Mus musculus Tril, TLR4 interactor with leucine rich repeats

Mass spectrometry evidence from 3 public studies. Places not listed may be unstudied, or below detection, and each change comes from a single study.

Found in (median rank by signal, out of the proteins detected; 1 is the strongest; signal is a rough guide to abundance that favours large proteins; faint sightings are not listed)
• kidney	rank 4300 of 6800 (1 study)

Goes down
• lung tissue of mice | bleomycin-induced fibrosis at day 28 vs healthy day 0 | 2.6-fold (n=4)

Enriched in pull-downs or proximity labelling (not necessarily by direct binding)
• primary hippocampal neurons from wild-type neonatal mice cultured to DIV12, biotinylated by antibody-guided proximity labeling | anti-IgLON5 antibody-induced IgLON5 cluster proximity labeling vs control IgG labeling | 3-fold (n=4)